## CDC42EP1 (CDC42 effector protein 1) in Chlorocebus sabaeus [A0A0D9R4U4]

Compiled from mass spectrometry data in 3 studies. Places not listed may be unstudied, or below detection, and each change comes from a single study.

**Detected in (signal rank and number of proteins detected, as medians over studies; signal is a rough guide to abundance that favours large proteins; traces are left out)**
* Vero E6 cells (Chlorocebus sabaeus with Severe acute respiratory syndrome coronavirus 2): no. 3100 of 6100 (1 study)
* Vero E6 cells: no. 3100 of 5100 (2 studies, 2800 to 3400)
* COS-7 cells: no. 4300 of 7900 (1 study)